Lipid changes in liver tumours of 18-month-old male mice lacking SART1 in hepatocytes compared with age-matched wild-type liver

Deleting the spliceosome component SART1 from mouse hepatocytes with albumin-Cre causes fatty liver and, by 18 months, spontaneous liver tumours. Tumours from these knockout males were compared with whole livers from age-matched littermates carrying albumin-Cre and intact SART1. Lipids were measured in negative ion mode, which covers phospholipids, sphingolipids and free fatty acids.

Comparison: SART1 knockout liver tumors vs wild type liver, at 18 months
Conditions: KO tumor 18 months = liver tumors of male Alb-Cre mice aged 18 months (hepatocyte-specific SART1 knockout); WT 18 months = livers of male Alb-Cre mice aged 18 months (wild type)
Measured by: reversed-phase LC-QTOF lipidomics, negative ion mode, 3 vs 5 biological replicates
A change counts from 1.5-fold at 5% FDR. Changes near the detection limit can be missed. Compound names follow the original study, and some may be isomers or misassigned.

Of 475 compounds tested, 6 were higher and 31 lower in “KO tumor 18 months” than in “WT 18 months”.

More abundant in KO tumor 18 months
PI 18:0_18:1 [3.7-fold]
Cer 34:2;O2 [3.3-fold]
PS 18:1_18:1 [2.7-fold]
Cer 18:1;O2/26:2 [2.6-fold]
Cer 18:1;O2/16:0 [2.4-fold]
Cer 18:2;O2/26:1 [2.2-fold]

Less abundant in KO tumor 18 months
LPI 20:0 [7.3-fold]
PC 20:0_20:4 [6.1-fold]
PE 20:0_22:6 [5.1-fold]
Cer 18:1;O2/21:0 [5.1-fold]
Cer 18:2;O2/21:0 [5.1-fold]
PE 20:0_20:4 [5-fold]
PC 20:0_22:6 [5-fold]
LPE 20:0 [4.8-fold]
HexCer 18:1;O2/21:0 [4.1-fold]
Cer 18:0;O2/20:1 [3.4-fold]
Cer 18:0;O2/21:0 [3.4-fold]
OxPC 16:0_22:5 [3.2-fold]
Cer 18:0;O2/20:0 [3.1-fold]
ST 28:1;O;S [3.1-fold]
PC 20:0_20:3 [3.1-fold]
HexCer 18:1;O2/22:0 [3.1-fold]
ST 29:1;O;S [3.1-fold]
Cer 18:1;O2/22:0 [2.9-fold]
FA 22:1 [2.9-fold]
PC 18:0_20:2 [2.7-fold]
ST 28:2;O;S [2.7-fold]
LPE O-20:0 [2.6-fold]
CL 18:2_18:2_18:2_18:3 [2.5-fold]
PE 19:0_20:4 [2.4-fold]
Cer 40:0;O3 [2.4-fold]
CerP 40:1;O2 [2.4-fold]
Cer 18:1;O2/22:1 [2.2-fold]
Cer 18:0;O2/22:1 [1.9-fold]
FA 18:2 [1.8-fold]
PC 16:0_22:6 [1.6-fold]
PC 18:0_22:6 [1.5-fold]

The clearest losses in tumours are in species with a 20:0 chain, such as LPI 20:0, PC 20:0_20:4 and PE 20:0_22:6, and in odd-chain (21:0) ceramides and hexosylceramides. PI 18:0_18:1 and PS 18:1_18:1 rise. Because tumour tissue is set against normal liver of the other genotype, these differences reflect transformation and tissue makeup, not loss of SART1 alone.